# Oligoribonuclease (orn), Bordetella pertussis

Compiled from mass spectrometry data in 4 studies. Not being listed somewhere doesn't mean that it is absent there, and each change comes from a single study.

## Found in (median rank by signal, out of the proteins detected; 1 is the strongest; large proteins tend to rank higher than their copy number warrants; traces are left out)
cultured cells | no. 480 of 1500 (3 studies, 390 to 880)

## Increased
Bordetella pertussis Tohama I cultured in Steiner-Scholte medium; hfq deletion vs wild type, both in iron-depleted medium: quantified only in hfq mutant iron-depleted (n=4)

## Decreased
Bordetella pertussis Tohama I cultured in Steiner-Scholte medium; hfq deletion vs wild type, both in iron-replete medium: quantified only in WT iron-replete (n=4)
Bordetella pertussis Tohama I cultured in Steiner-Scholte medium; iron-depleted vs iron-replete medium, wild type: quantified only in WT iron-replete (n=4)